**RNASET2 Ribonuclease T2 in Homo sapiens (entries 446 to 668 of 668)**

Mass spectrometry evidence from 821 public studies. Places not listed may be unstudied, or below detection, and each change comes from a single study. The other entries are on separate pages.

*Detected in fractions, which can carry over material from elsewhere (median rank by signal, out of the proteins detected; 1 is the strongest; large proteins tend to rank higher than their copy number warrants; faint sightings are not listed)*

- SW480 cells, culture medium; rank 350 of 3700 (2 studies, 260 to 440)
- aqueous humor, depleted of abundant proteins; rank 140 of 530 (1 study)
- MCF-7 cells, culture medium; rank 170 of 580 (1 study)
- dental pulp stem cells, culture medium; rank 340 of 2300 (1 study)
- LoVo cells, culture medium; rank 340 of 2100 (1 study)
- MOLM-13 cells, mitochondria; rank 340 of 2100 (1 study)
- HCT116 cells, culture medium; rank 390 of 2500 (1 study)
- SUIT-2 cells, culture medium; rank 340 of 1900 (1 study)
- pancreatic stellate cells, culture medium; rank 270 of 1100 (1 study)
- HCC4006 cells, culture medium; rank 240 of 850 (1 study)
- colorectal cancer cell lines, culture medium; rank 520 of 4100 (1 study)
- MDA-MB-231 cells, culture medium; rank 460 of 2700 (3 studies, 260 to 470)
- MIA PaCa-2 cells, culture medium; rank 450 of 2600 (2 studies, 380 to 530)
- blood serum, depleted of abundant proteins; rank 290 of 1100 (1 study)
- BxPC-3 cells, culture medium; rank 500 of 2600 (1 study)
- breast cancer cell lines, culture medium; rank 380 of 1500 (1 study)
- pancreatic cancer cell lines, culture medium; rank 540 of 2900 (2 studies, 380 to 690)
- stem cells from human exfoliated deciduous teeth, culture medium; rank 470 of 2100 (1 study)
- HaCaT cells, culture medium; rank 360 of 1300 (1 study)
- ASC52telo cells, extracellular vesicles; rank 620 of 3700 (1 study)
- K562 cells, lysosomal insoluble fraction; rank 610 of 3600 (1 study)
- blood plasma, depleted of abundant proteins; rank 460 of 2000 (2 studies, 250 to 680)
- myeloma plasma cells, cell surface; rank 480 of 2000 (1 study)
- mesenchymal stromal cells, extracellular vesicles; rank 510 of 2200 (1 study)
- HEK293T cells, mitochondria; rank 580 of 2800 (1 study)
- HT-29 cells, extracellular vesicles; rank 580 of 2300 (1 study)
- bronchoalveolar lavage fluid, depleted of abundant proteins; rank 490 of 1700 (1 study)
- K562 cells, mitochondria; rank 710 of 3100 (1 study)
- K562 cells, mitochondria insoluble fraction; rank 680 of 2700 (1 study)
- lung cancer cell lines, culture medium; rank 890 of 4100 (1 study)
- cancer-associated fibroblasts, culture medium; rank 930 of 4100 (1 study)
- HEK293T cells, REEP5-positive ER membrane vesicles; rank 1000 of 3700 (1 study)
- HEK293 cells, mitochondria; rank 1400 of 5600 (2 studies, 1200 to 1500)
- A549 cells, early endosomes (Homo sapiens with Influenza A virus); rank 1600 of 7400 (1 study)

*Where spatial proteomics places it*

- lysosome; U2OS cells, Flp-In 293 cells, MRC-5 cells, fibroblasts, HFFF2 cells, liver, HEK293 cells, SGBS preadipocytes, CFBE41o- cells, A549 cells

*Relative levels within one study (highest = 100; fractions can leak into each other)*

- kidney cancer cell lines 100, haematopoietic and lymphoid cancer cell lines 80, large intestine cancer cell lines 55, stomach cancer cell lines 51, down to bone cancer cell lines 11
- SK-BR-3 cells 100, MCF7 cells 93, HCC1569 cells 70, HCC70 cells 68, down to BT-549 cells 35
- HCC1419 cells 100, MCF7 cells 54, CAL-51 cells 52, BT-20 cells 37, down to HCC38 cells 29
- SUM185PE cells 100, MDA-MB-453 cells 43, HCC1599 cells 39, HCC2157 cells 36, down to BT-549 cells 20
- Kupffer cells 100, hepatocytes 7, liver sinusoidal endothelial cells 4, hepatic stellate cells 1
- BV-173 cells cell surface 100, TOM-1 cells cell surface 77, SUP-B15 cells cell surface 20
- HL-60 cells 100, MOLM-13 cells 96, THP-1 cells 91, MV4-11 cells 66, down to SET-2 cells 1
- COG-LL-355h cells 100, MHH-CALL-4 cells 87, Kasumi-10 cells 83, TMD5 cells 80, down to Jurkat cells 11
- SU.86.86 cells 100, TT cells 14, COR-L24 cells 1
- HepG2 cells 100, PLC/PRF/5 cells 75, SNU-182 cells 39, SNU-387 cells 17, down to HLF cells 2
- K562 cells 100, MCF7 cells 93, Jurkat cells 30, SK-MEL-2 cells 25, down to LPS141 cells 6
- AsPC-1 cells 100, Panc 10.05 cells 8, MIA PaCa-2 cells 6, HPAC cells 6, down to SW1990 cells 1
- LNCaP cells 100, HepG2 cells 59, K562 cells 27, MCF7 cells 14, down to A549 cells 1
- HepG2 cells 100, PLC/PRF/5 cells 74, SNU-182 cells 39, SNU-387 cells 17, down to HLF cells 2
- NCI-H1437 cells culture medium 100, NCI-H1975 cells culture medium 60, NCI-H23 cells culture medium 9
- IGROV1 cells 100, OVSAHO cells 88, CaOV3 cells 71, SK-OV-3 cells 69, down to JHOC-5 cells 38
- NOMO-1 cells 100, MOLM-16 cells 74, K562 cells 28
- fractions of HEK293T cells: REEP5-positive ER membrane vesicles 100, microsomes 17, whole 6

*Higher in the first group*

- human 1BR3-hTERT immortalized fibroblasts | 6 Gy irradiation (48 h) vs untreated, in PBRM1 knockout cells | 2.2-fold (n=2)
- human A375 melanoma cells | gemcitabine (20 nM, 24 h) vs untreated | 1.6-fold (n=3)
- human A431 epidermoid carcinoma cells | gefitinib (48 h) vs untreated, both with control siRNA | 1.6-fold (n=3)
- human A431 epidermoid carcinoma cells | gefitinib (48 h) vs untreated, both with BCL6 siRNA | 1.3-fold (n=3)
- human A673 Ewing sarcoma cells | 3D culture vs 2D adherent culture, control shGFP cells | 1.4-fold (n=3)
- human A673 Ewing sarcoma cells with doxycycline-inducible EWSR1-FLI1 shRNA | doxycycline-induced EWSR1-FLI1 knockdown vs untreated | 9.2-fold (n=3)
- primary B cells isolated from human peripheral blood and cultured | EBV infection (7 days) vs uninfected | 1.8-fold (n=3)
- primary B cells isolated from human peripheral blood and cultured | EBV infection (14 days) vs uninfected | 2.3-fold (n=3)
- primary B cells isolated from human peripheral blood and cultured | EBV infection (28 days) vs uninfected | 2.8-fold (n=3)
- human C3A hepatocellular carcinoma cells | 3D culture vs 2D culture | 3.7-fold (n=3)
- engineered cardiac microtissues from human embryonic stem cell-derived cardiomyocytes and fibroblasts | hESC-macrophage engraftment vs no macrophages, day 3 | 2.8-fold (n=7)
- conditioned basal media from primary human coronary artery smooth muscle cells | L37AY40A mutant anastellin (30 µM, 24 h) vs untreated | 1.7-fold (n=3)
- human neocortex-derived neuroepithelial stem cell cultures | 30 days of differentiation vs undifferentiated stem cells | 9.7-fold (n=3)
- human neocortex-derived neuroepithelial stem cell cultures | 60 days of differentiation vs undifferentiated stem cells | 8.5-fold (n=3)
- human neocortex-derived neuroepithelial stem cell cultures | 90 days of differentiation vs undifferentiated stem cells | 13-fold (n=3)
- human neocortex-derived neuroepithelial stem cell cultures | 120 days of differentiation vs undifferentiated stem cells | 5.4-fold (n=2)
- embryoid bodies differentiated from human H9 embryonic stem cells vs human H9 embryonic stem cells | embryoid body differentiation vs undifferentiated stem cells | 1.9-fold (n=3)
- embryoid bodies differentiated from human HS980 embryonic stem cells vs human HS980 embryonic stem cells | embryoid body differentiation vs undifferentiated stem cells | 2.4-fold (n=3)
- esophageal biopsies from humans | Barrett's esophagus vs normal esophagus | 2.8-fold (n=5)
- human EW-22 Ewing sarcoma cells with doxycycline-inducible EWSR1-FLI1 shRNA | doxycycline-induced EWSR1-FLI1 knockdown vs untreated | 1.6-fold (n=3)
- human EW-7 Ewing sarcoma cells with doxycycline-inducible EWSR1-FLI1 shRNA | doxycycline-induced EWSR1-FLI1 knockdown vs untreated | 2.4-fold (n=3)
- microdissected parenchymal regions of pancreas from pancreatic ductal adenocarcinoma patients | neoplastic parenchyma vs histologically healthy acinar parenchyma | 2.6-fold (n=9)
- frontal cortex tissue homogenates from human donors | cerebral amyloid angiopathy vs non-demented controls (Braak 0-3) | 1.5-fold (n=5)
- human GSC456 glioblastoma stem cells | YRDC knockdown vs control knockdown, both in high threonine medium | 1.4-fold (n=4)
- human HCC827 lung adenocarcinoma cells | gefitinib-resistant HCC827/GR vs parental HCC827 | 6.4-fold (n=3)
- human HCCLM3 hepatocellular carcinoma cells | TGFB1 (10 ng/mL, 48 h) vs untreated | 1.6-fold (n=3)
- human HCT116 colorectal carcinoma cells | auranofin vs untreated control | 2.3-fold (n=3)
- human HCT116 colorectal cancer cells | CSC-enriched spheroids in serum-free 3D culture vs adherent parental cells in serum-containing medium | 2.7-fold (n=3)
- human HEK293 cells | MRPS27 knockout vs wild type | 1.6-fold (n=4)
- CD34-positive hematopoietic stem cells from mobilized peripheral blood of healthy donors, expanded in vitro | 14 days on 3D PDMS scaffolds vs day 0 | 1.9-fold (n=4)
- human HL-60 acute myeloid leukemia cells | venetoclax-azacitidine resistant subline vs parental | 1.7-fold (n=4)
- human HMC3 microglial cells | narciclasine (24 h) vs DMSO | 1.5-fold (n=3)
- human HT29 colorectal cancer cells | PHD2 and GSTP1 double knockout vs control | 2.3-fold (n=3)
- NP-40-soluble fraction of human IMR90 lung fibroblasts | replicative senescent vs proliferative | 1.5-fold (n=4)
- NP-40-soluble fraction of human IMR90 lung fibroblasts | replicative senescent vs proliferative, both ATP-supplemented | 1.7-fold (n=4)
- proliferative early-passage human IMR90 lung fibroblasts | Inflachromene (5 days) vs untreated | 2.2-fold (n=3)
- human IMR90 lung fibroblasts | replicative senescent vs proliferative cells | 1.5-fold (n=4)
- human IMR90 lung fibroblasts | replicative senescence vs proliferative | 1.6-fold (n=4)
- induced hepatocytes differentiated from human iPSCs in culture vs human induced pluripotent stem cells | induced hepatocytes vs iPSCs, both control | 1.7-fold (n=5)
- human hiPSC-derived Ngn2-induced neurons vs human hiPSCs | Ngn2-induced neurons (18 days) vs hiPSCs | 4.4-fold (n=2)
- H9 human embryonic stem cells differentiating into induced neurons by NGN2 induction | day 6 vs day 0 of neuronal differentiation | 1.3-fold (n=2)
- H9 human embryonic stem cells differentiating into induced neurons by NGN2 induction | day 8 vs day 0 of neuronal differentiation | 1.4-fold (n=2)
- H9 human embryonic stem cells differentiating into induced neurons by NGN2 induction | day 10 vs day 0 of neuronal differentiation | 1.3-fold (n=2)
- human Ff-I01 iPSCs differentiated into hepatocyte-like cells in 2D culture | day 11 of differentiation vs day 0 iPSCs | 1.8-fold (n=3)
- human Ff-I01 iPSCs differentiated into hepatocyte-like cells in 2D culture | day 13 of differentiation vs day 0 iPSCs | 2.3-fold (n=3)
- human Ff-I01 iPSCs differentiated into hepatocyte-like cells in 2D culture | day 17 of differentiation vs day 0 iPSCs | 5-fold (n=2)
- human Ff-I01 iPSCs differentiated into hepatocyte-like cells in 2D culture | day 21 of differentiation vs day 0 iPSCs | 5.2-fold (n=3)
- human K562 cells with SNORD127 gene inactivated | PMA vs untreated, in SNORD127-inactivated cells | 2.8-fold (n=3)
- human K562 cells with SNORD98 gene inactivated | PMA vs untreated, in SNORD98-inactivated cells | 2.4-fold (n=4)
- human K562 cells with SNORD91A gene inactivated | PMA vs untreated, in SNORD91A-inactivated cells | 3.4-fold (n=4)
- RIPA-soluble protein fraction of human liver tissue | severe alcohol-related hepatitis vs healthy liver | 2.7-fold (n=11)
- RIPA-soluble protein fraction of human liver tissue | severe alcohol-related hepatitis vs alcohol-related cirrhosis | 2.1-fold (n=12)
- human MCF7 breast cancer cells | STARD7 shRNA knockdown vs control shRNA | 2-fold (n=3)
- human MDA-MB-231 breast cancer cells | palbociclib (7 days) vs DMSO, in serum-containing medium | 1.9-fold (n=2)
- human MDA-MB-231 breast cancer cells | palbociclib (7 days) vs DMSO, serum-free medium for the last 24 h | 2-fold (n=3)
- WHO grade I meningioma tumour tissue from patients | formalin-fixed paraffin-embedded vs fresh frozen preservation | 1.5-fold (n=8)
- human MM1.S multiple myeloma cells | dexamethasone vs solvent control | 1.8-fold (n=4)
- human MM1.S multiple myeloma cells | dexamethasone plus spironolactone 10 µM vs solvent control | 1.8-fold (n=4)
- human MM.1S multiple myeloma cells | E14 (1 µM, 18 h) vs DMSO | 1.7-fold (n=4)
- mitochondria isolated from COX4I1-knockout human MOLM-13 leukemia cells | wild-type COX4I1 cDNA vs empty vector | 1.4-fold (n=3)
- primary human monocyte-derived macrophages differentiated in vitro from blood CD14+ monocytes | M2a (M-CSF, then IL-4 and IL-13) vs M1 (GM-CSF, then LPS and IFN-γ) | 20-fold (n=4)
- primary human monocyte-derived macrophages differentiated in vitro from blood CD14+ monocytes | M2c (M-CSF, then IL-10) vs M1 (GM-CSF, then LPS and IFN-γ) | 26-fold (n=4)
- human PANC-1 pancreatic cancer cells | RMC-7977 (24 h) vs DMSO | 1.6-fold (n=3)
- human PANC-1 pancreatic cancer cells | RMC-7977 (168 h) vs DMSO | 3.7-fold (n=3)
- formalin-fixed paraffin-embedded pancreas tissue from people | acinar cell carcinoma vs normal | 2.3-fold (n=9)
- formalin-fixed paraffin-embedded pancreas tissue from people | pancreatoblastoma vs normal | 4.5-fold (n=9)
- human PaTu-8902 pancreatic cancer cells | 500 nM brequinar (7 days) vs DMSO | 2-fold (n=3)
- human PaTu-8902 pancreatic cancer cells | 5 uM brequinar (7 days) vs DMSO | 2.7-fold (n=3)
- human PC-3 prostate cancer cells | long-term zinc treatment vs untreated | 4.5-fold (n=3)
- human ReNcell neural stem cells differentiated into neurons | day 3 vs day 0 of neuronal induction, 2D culture | 1.6-fold (n=2)
- human ReNcell neural stem cells differentiated into neurons | day 8 vs day 0 of neuronal induction, 2D culture | 2.1-fold (n=2)
- human ReNcell neural stem cells differentiated into neurons | day 18 vs day 0 of neuronal induction, 2D culture | 2.8-fold (n=2)
- human ReNcell neural stem cells differentiated into neurons | day 3 vs day 0 of neuronal induction, 3D culture | 2-fold (n=2); this study has 2 more such comparisons
- in vitro differentiated human SGBS adipocytes | 10 µM TBBPA vs DMSO (8 days) | 1.9-fold (n=4)
- in vitro differentiated human SGBS adipocytes | 10 µM TBBPS vs DMSO (8 days) | 2.2-fold (n=4)
- human SH-SY5Y neuroblastoma cells | differentiated vs undifferentiated, wild type | 2.4-fold (n=3)
- human SH-SY5Y neuroblastoma cells | FT671 vs DMSO, undifferentiated | 2.3-fold (n=3)
- human SH-SY5Y neuroblastoma cells | retinoic acid in 10% FBS for 6 days vs undifferentiated | 2.8-fold (n=3)
- human SH-SY5Y neuroblastoma cells | retinoic acid then retinoic acid plus TPA in 10% FBS for 6 days vs undifferentiated | 2.9-fold (n=3)
- human SH-SY5Y neuroblastoma cells | retinoic acid in 3% FBS for 6 days vs undifferentiated | 2.7-fold (n=3)
- human SH-SY5Y neuroblastoma cells | retinoic acid then retinoic acid plus TPA in 3% FBS for 6 days vs undifferentiated | 2.5-fold (n=3)
- human SH-SY5Y neuroblastoma cells | differentiation for 10 days vs undifferentiated, wild type | 1.9-fold (n=3)
- patient-derived SU-DIPGXIII diffuse midline glioma cells | FB23-2 (8 µM, 24 h) vs DMSO | 2.9-fold (n=3)
- human SUM159 breast cancer cells | MZ1-resistant vs parental | 1.7-fold (n=4)
- human TC-32 Ewing sarcoma cells with doxycycline-inducible EWSR1-FLI1 shRNA | doxycycline-induced EWSR1-FLI1 knockdown vs untreated | 2.2-fold (n=3)
- human U251 glioblastoma cells under continuous temozolomide treatment | temozolomide for 13 days vs untreated | 1.5-fold (n=5)
- secreted proteins in culture medium of human WI-26 fibroblasts | GRASP55 knockout vs wild type | 2.3-fold (n=4)
- human WI-38 fibroblast cells | aging vs control | 2.2-fold

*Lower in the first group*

- human A375 melanoma cells | CR-1-31-B (10 nM, 36 h) vs DMSO | 2.2-fold (n=4)
- ascending colon biopsies from pediatric patients | Crohn's disease affected area vs control | 2.5-fold (n=32)
- ascending colon biopsies from pediatric patients | ulcerative colitis affected area vs control | 1.7-fold (n=30)
- human ASC/TERT1 adipose-derived mesenchymal stem cells carrying an empty vector | osteogenic induction for 14 days vs growth medium (day 0), mock control cells | 1.6-fold (n=3)
- human ASC/TERT1 adipose-derived mesenchymal stem cells carrying a control shRNA vector | osteogenic induction for 14 days vs growth medium (day 0), control shRNA cells | 1.7-fold (n=3)
- human Calu-3 cells | SARS-CoV-2 infection (24 h) vs mock | 1.4-fold (n=3)
- cerebrospinal fluid from human donors | 0.1% blood spike-in vs no blood | 1.7-fold (n=4)
- colon mucosa from surgical resections of humans | inflamed Crohn's disease vs non-IBD control | 1.6-fold (n=8)
- 10-week cortical organoids differentiated from human induced pluripotent stem cells vs human induced pluripotent stem cells (UCLiOO017-A-1 line) | cortical organoids (IDMA medium) vs undifferentiated iPSCs | quantified only in iPSC (n=3)
- FACS-sorted erythroid cells from in vitro differentiation of human CD34+ hematopoietic stem and progenitor cells | late basophilic stage vs proerythroblast/early basophilic stage | 1.6-fold (n=4)
- FACS-sorted erythroid cells from in vitro differentiation of human CD34+ hematopoietic stem and progenitor cells | polychromatophilic stage vs late basophilic stage | 1.7-fold (n=4)
- human HCT116 colorectal cancer cells | BRG1 knockout after 8 months vs early time point | 1.4-fold (n=2)
- human HCT116 cells with auxin-inducible degron-tagged UPF1 | auxin-induced UPF1 depletion (24 h) vs DMSO | 1.7-fold (n=4)
- mitochondria isolated from human HEK293 cells | GTPBP8 knockout vs wild type | 2.1-fold (n=3)
- human HEK293 cells | MFN2-FLAG re-expression vs MFN2 knockout | 1.7-fold (n=5)
- human HEK293T cells | MG132 vs DMSO in complete medium | 2-fold (n=4)
- human HEK293T cells | MG132 vs DMSO in cysteine-free medium | 2-fold (n=4)
- lysosomes purified from human HEK293T cells | LYSET knockout vs wild type | 5.9-fold (n=3)
- 3D spheroids of primary human hepatocytes | serum-free substitute vs fetal bovine serum at seeding, 1 week culture | 1.5-fold (n=4)
- human embryonic stem cell-derived skeletal muscle myotubes (GENEA016 line) differentiated in culture | follistatin vs untreated | 1.8-fold (n=3)
- human HMC3 microglial cells | Torin2 (24 h) vs DMSO | 1.6-fold (n=3)
- human iPSC-derived cells carrying doxycycline-inducible NGN2, cultured feeder-free | day 7 of neuronal induction vs undifferentiated iPSCs | 1.5-fold (n=3)
- human iPSC-derived endothelial cells vs human induced pluripotent stem cells | iPSC-derived endothelial cells (day 21) vs undifferentiated iPSCs | 2.7-fold (n=3)
- human iPSC-derived microglia-like cells | 1000 nM PTN vs untreated | 1.5-fold (n=4)
- human NGN3-inducible iPSC-derived neurons (NGN3m line) differentiated in culture | day 3 vs day 0 of doxycycline-induced NGN3 differentiation | 1.6-fold (n=3)
- human NGN3-inducible iPSC-derived neurons (NGN3m line) differentiated in culture | day 5 vs day 0 of doxycycline-induced NGN3 differentiation | quantified only in Day 0 (n=3)
- human jejunal enteroids derived from adult stem cells | apical-out suspension culture vs Matrigel culture, both in differentiation medium for 6 days | 2-fold (n=4)
- human K562 leukemia cells | CDS2 knockout vs control sgRNA | 2-fold (n=4)
- lysosomes isolated by Lyso-IP from human K562 CRISPRi cells (total lysosomal extract) | ATP6V1E1 knockdown vs non-targeting control | 6.1-fold (n=3)
- human K562 chronic myeloid leukemia cells and their imatinib-resistant derivative ImR | imatinib-resistant ImR vs parental K562, both drug-free | 2.2-fold (n=4)
- liver tissue from patients with hepatocellular carcinoma | hepatocellular carcinoma tumor vs adjacent non-tumor tissue | 2-fold (n=124)
- human LNCaP cells grown in charcoal-stripped serum medium | 10 nM R1881 vs ethanol vehicle | 1.6-fold (n=3)
- early-stage non-small cell lung cancer tumours | large cell neuroendocrine carcinoma vs adenocarcinoma | 1.3-fold (n=10)
- IL-2 expanded human MAIT cells isolated from blood and cultured | stimulation (anti-CD3/CD28, IL-12, IL-18, 18 h) vs IL-2 only | 1.6-fold (n=4)
- human MCF7 breast cancer cells | long-term estrogen-deprived (LTED) vs parental, both serum-starved and unstimulated | 2.1-fold (n=3)
- human MCF7 breast cancer cells | long-term estrogen deprivation vs parental regular medium | 2-fold (n=3)
- human MEG-01 megakaryoblastic cells | wild-type FLI1 overexpression vs empty vector | 1.5-fold (n=4)
- in vitro polarized macrophages derived from blood monocytes of healthy donors | M1 polarization (LPS + IFN-gamma) vs M2 polarization (IL-4 + IL-13) | 3.9-fold (n=3)
- primary human myotubes differentiated in culture from skeletal muscle myoblasts in serum-free medium | IGF1 supplementation vs none, day 3 of differentiation | 3.6-fold (n=4)
- primary human myotubes differentiated in culture from skeletal muscle myoblasts in serum-free medium | IGF1 supplementation vs none, day 5 of differentiation | 3.2-fold (n=4)
- primary human myotubes differentiated in culture from skeletal muscle myoblasts in serum-free medium | day 10 vs day 1 of differentiation, with IGF1 | 3.9-fold (n=4)
- human NCI-H2030 lung cancer cells | CDS2 knockout vs control sgRNA | 2.2-fold (n=4)
- neural progenitor cells differentiated from human induced pluripotent stem cells vs human induced pluripotent stem cells | neural progenitor cells vs pluripotent stem cells | quantified only in iPSC (n=6)
- pancreatic cells differentiated in vitro from human embryonic stem cell line HUES8 | day 59 duct-like organoids vs day 13 pancreatic progenitors | 1.4-fold (n=3)
- conditioned medium of human pancreatic stellate cells | SHP099 vs DMSO | 2.2-fold (n=3)
- human induced pluripotent stem cell-derived retinal pigment epithelium monolayers | 48 h after enzymatic dissociation vs undissociated monolayer | 1.8-fold (n=3)
- human RPE1 cells arrested in G1 with palbociclib | palbociclib alone (enlarged) vs palbociclib plus Torin1 for 6 days | 1.5-fold (n=3)
- human RPE1 cells arrested in G1 with palbociclib | enlarged cells vs contact-inhibited cells, both in palbociclib for 6 days | 1.9-fold (n=3)
- human SK-N-BE2 neuroblastoma cells | VZV infection (22 h) vs uninfected | quantified only in uninfected (n=4)
- sonicate fluid from arthroplasty components removed at revision surgery from people | periprosthetic joint infection vs non-infectious arthroplasty failure | 1.6-fold (n=24)
- human THP-1 monocytic cells | LPS (100 ng/ml, 24 h) vs untreated | 2.7-fold (n=3)
- human wild-type THP-1 cells | PMA (24 h) vs untreated | 2.2-fold (n=4)
- culture supernatant of human THP-1 cells | TNF plus cycloheximide (24 h) vs before treatment | 2.1-fold (n=4)
- serum-free conditioned medium from PMA-differentiated human THP-1 macrophages | M1 polarisation (IFN-γ and LPS) vs unpolarised M0 | 5.4-fold (n=3)
- PMA-differentiated human THP-1 macrophages | LPS + IFNγ (48 h) vs PBS control | 4.8-fold (n=4)
- PMA-differentiated human THP-1 macrophages vs human THP-1 cells | PMA-differentiated M0 macrophages vs undifferentiated THP-1 monocytes | 1.6-fold (n=3)
- human U1 promonocytic cells latently infected with HIV-1 | prostratin vs untreated | 1.7-fold (n=3)
- human U1 promonocytic cells latently infected with HIV-1 | DON plus prostratin vs untreated | 1.5-fold (n=3)
- human U251 glioblastoma cells | 10 µM ALGERNON (72 h) vs untreated | 1.6-fold (n=3)
- human U-2 OS osteosarcoma cells | CPSF6 knockdown vs non-silencing control, both at 37 °C | 1.7-fold (n=4)
- human U-2 OS osteosarcoma cells | CPSF6 knockdown vs non-silencing control, both at 32 °C | 1.5-fold (n=4)
- human U-2 OS osteosarcoma cells | CPSF6 knockdown vs non-silencing control, both at 39 °C | 1.7-fold (n=4)

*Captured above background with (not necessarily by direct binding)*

- lysosome immunoprecipitates (LysoIP, HA-tagged) from patient-derived glioblastoma stem-like cells vs FLAG-tag control immunoprecipitates from patient-derived glioblastoma stem-like cells | HA lysosome IP vs FLAG control IP, both DMSO-treated | quantified only in HA DMSO (n=4)
- lysosome immunoprecipitates (LysoIP, HA-tagged) from patient-derived glioblastoma stem-like cells vs FLAG-tag control immunoprecipitates from patient-derived glioblastoma stem-like cells | HA lysosome IP vs FLAG control IP, both mepazine-treated | quantified only in HA mepazine (n=4)
- lysosome immunoprecipitations from human 293T cells expressing tagged TMEM192 | TMEM192-3xHA vs TMEM192-2xFLAG IP, in parental cells | quantified only in PAR HA LysoIP (n=4)
- culture medium of human 293T cells | biotinylated glycoproteins vs non-biotinylated background, parental cells | quantified only in PAR secretome (n=4)
- anti-His pull-downs from human HEK293T Flp-In T-REx cells after DSP cross-linking and digitonin lysis | AFG3L2-His pull-down vs cells without His-tagged bait | 2.5-fold (n=4)
- anti-His pull-downs from human HEK293T Flp-In T-REx cells after DSP cross-linking and digitonin lysis | AFG3L2 E408Q-His pull-down vs cells without His-tagged bait | 3.6-fold (n=4)
- primary high-grade serous ovarian cancer cells derived from patient ascites and cultured ex vivo | 3D spheres enriched for cancer stem cells vs adherent 2D culture | 3-fold (n=10)

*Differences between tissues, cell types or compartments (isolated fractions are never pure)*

- Homo sapiens A549 cells | late vs early endosomes, infected without amphotericin B | 5.5-fold higher (n=3)
- Homo sapiens CD4+ T cells | nucleus vs cytosol, resting cells | 3.2-fold lower (n=3)
- Homo sapiens CD4+ T cells | membrane/organelle fraction vs cytosol, resting cells | 1.9-fold lower (n=3)
- Homo sapiens cerebrospinal fluid | extracellular vesicles vs input CSF | 7-fold lower (n=2, technical repeats)
- conditioned medium of human DiFi colorectal cancer cells | supermeres vs extracellular vesicle pellet, 2D culture | quantified only in Supermere 2D (n=3)
- laser-microdissected epithelial cells from human fallopian tube lesions and high-grade serous carcinoma | FOXJ1-positive vs FOXJ1-negative epithelium | 2-fold lower (n=25)
- Homo sapiens | HepG2 cells vs PH5CH hepatocytes | 14-fold higher (n=3)
- Homo sapiens | hiPS cells vs HEK293 cells, both carrying inducible KRAB-dCas9 | 6.9-fold lower (n=3)
- human neural stem cells | nucleus vs cytosol | 2.7-fold lower (n=4)
- Homo sapiens | islets vs exocrine tissue, non-pregnant | 1.9-fold lower (n=6)
- Homo sapiens | regulatory T cells vs conventional CD4+ T cells | 1.6-fold lower (n=3)
- Homo sapiens | skull vs pelvis | 1.5-fold lower (n=15)
- Homo sapiens | fibroblast-like synoviocytes vs mesenchymal stromal cells | 2.7-fold higher (n=5)